FI16806p1 (Dm_3R:88623), Drosophila melanogaster

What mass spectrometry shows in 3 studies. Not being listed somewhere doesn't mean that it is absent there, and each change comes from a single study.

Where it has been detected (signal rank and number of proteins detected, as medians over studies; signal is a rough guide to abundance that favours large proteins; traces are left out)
- midgut: #870 of 2400 (1 study)
- prepupa: #2100 of 6900 (1 study)
- larva: #2000 of 5100 (2 studies, 1900 to 2200)